**Heat acclimation at 37 °C versus 22 °C in Arabidopsis thaliana rof1 rof2 double mutant seedlings**

Three-day-old Arabidopsis seedlings lacking both ROF1 (FKBP62) and ROF2 (FKBP65) were kept at 22 °C or shifted to 37 °C for 4.5 hours to induce heat acclimation. ROF1 and ROF2 are FK506-binding peptidyl-prolyl isomerases that bind HSP90 and help regulate the heat-stress transcription factor HsfA2. Comparing heated with unheated mutants shows how the heat response proceeds without them.

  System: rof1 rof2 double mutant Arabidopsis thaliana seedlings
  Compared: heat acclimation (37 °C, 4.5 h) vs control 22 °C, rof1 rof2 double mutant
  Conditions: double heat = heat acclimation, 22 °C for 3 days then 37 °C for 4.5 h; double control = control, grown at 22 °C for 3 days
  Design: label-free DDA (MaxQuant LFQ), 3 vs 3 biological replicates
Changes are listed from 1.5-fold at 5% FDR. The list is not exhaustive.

Of 1953 proteins compared, 44 were higher and 6 lower in “double heat” than in “double control”.

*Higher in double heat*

| Gene | Protein | Factor | Replicates agreeing |
| --- | --- | --- | --- |
| HSP17.4A | 17.4 kDa class I heat shock protein | 130-fold | 3/3 |
| HSP17.6C | 17.6 kDa class I heat shock protein 3 | 92-fold | 3/3 |
| HSP70-5 | Heat shock 70 kDa protein 5 | 44-fold | 3/3 |
| CLPB1 | Chaperone protein ClpB1 | 43-fold | 3/3 |
| HSP17.7 | 17.7 kDa class II heat shock protein | 15-fold | 3/3 |
| HSP15.7 | 15.7 kDa heat shock protein, peroxisomal | 14-fold | 3/3 |
| HSP90-1 | Heat shock protein 90-1 | 10-fold | 3/3 |
| CLPB3 | Chaperone protein ClpB3, chloroplastic | 8.6-fold | 3/3 |
| At1g30070 | Calcyclin-binding protein | 7-fold | 3/3 |
| FES1A | Fes1A | 6.8-fold | 3/3 |
| COR47 | Dehydrin COR47 | 6-fold | 3/3 |
| GASA1 | Gibberellin-regulated protein 1 | 5.9-fold | 3/3 |
| HOP3 | Hsp70-Hsp90 organizing protein 3 | 5.8-fold | 3/3 |
| HSP70-8 | Heat shock 70 kDa protein 8 | 5.3-fold | 3/3 |
| At5g11680 | Classical AGP protein | 4.3-fold | 3/3 |
| HSP70-4 | Heat shock 70 kDa protein 4 | 4.3-fold | 3/3 |
| PDX12 | Pyridoxal 5'-phosphate synthase-like subunit PDX1.2 | 4-fold | 3/3 |
| EMB3003 | Dihydrolipoyllysine-residue acetyltransferase component 5 of pyruvate dehydrogenase complex, chloroplastic | 3.8-fold | 2/2 |
| PAP1 | Probable plastid-lipid-associated protein 1, chloroplastic | 3.6-fold | 3/3 |
| MBG8.21 | AT5g54940/MBG8_21 | 3.4-fold | 2/2 |
| ERD10 | Dehydrin ERD10 | 3.1-fold | 3/3 |
| At5g12110 | Elongation factor 1-beta 1 | 3-fold | 3/3 |
| MEC18.18 | Aha1 domain-containing protein | 2.4-fold | 3/3 |
| XTH24 | Xyloglucan endotransglucosylase/hydrolase protein 24 | 2.3-fold | 3/3 |
| PSAE2 | Photosystem I reaction center subunit IV B, chloroplastic | 2.2-fold | 3/3 |
| PCAP1 | Plasma membrane-associated cation-binding protein 1 | 1.6-fold | 3/3 |
| PSAE1 | Photosystem I reaction center subunit IV A, chloroplastic | 1.6-fold | 3/3 |
| HSP70-1 | Heat shock 70 kDa protein 1 | 1.6-fold | 3/3 |

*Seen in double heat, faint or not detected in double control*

| Symbol | Description | Replicates detected |
| --- | --- | --- |
| HSP18.1 | 18.1 kDa class I heat shock protein | 3/3 |
| HSP21 | Heat shock protein 21, chloroplastic | 3/3 |
| HSP17.4B | 17.4 kDa class III heat shock protein | 3/3 |
| HSP23.6 | 23.6 kDa heat shock protein, mitochondrial | 3/3 |
| MBF1C | Multiprotein-bridging factor 1c | 3/3 |
| RPS26C | Small ribosomal subunit protein eS26x | 3/3 |
| MUD21.2 | AT5g66780/MUD21_2 | 3/3 |
| RPL32B | Large ribosomal subunit protein eL32y | 3/3 |
| HSP23.5 | 23.5 kDa heat shock protein, mitochondrial | 3/3 |
| At5g53140 | Probable protein phosphatase 2C 76 | 3/3 |
| IPS2 | Inositol-3-phosphate synthase isozyme 2 | 3/3 |
| At1g15270 | F9L1.21 protein | 3/3 |
| ATJ2 | Chaperone protein dnaJ 2 | 3/3 |
| RAD23D | Ubiquitin receptor RAD23d | 3/3 |
| GRXC4 | Glutaredoxin-C4 | 3/3 |
| At2g47640 | Small nuclear ribonucleoprotein Sm D2 | 3/3 |

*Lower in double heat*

| Gene | Protein | Factor | Replicates agreeing |
| --- | --- | --- | --- |
| RBG7 | Glycine-rich RNA-binding protein 7 | 5-fold | 3/3 |
| ATHA2-1 | F17A17.37 protein | 4.2-fold | 3/3 |
| FAD6 | Omega-6 fatty acid desaturase, chloroplastic | 4-fold | 2/2 |
| DVR | Divinyl chlorophyllide a 8-vinyl-reductase, chloroplastic | 2.9-fold | 3/3 |
| STR2 | Thiosulfate/3-mercaptopyruvate sulfurtransferase 2 | 2.7-fold | 3/3 |
| EMB1865 | CRS1 / YhbY (CRM) domain-containing protein | 1.9-fold | 3/3 |

Increases are dominated by chaperones: small HSPs, some of them detected only after heating, HSP101 (ClpB1), chloroplast ClpB3, HSP90-1, cytosolic HSP70s and co-chaperones such as HOP3, FES1A and an Aha1-domain protein. Dehydrins ERD10 and COR47 also rise.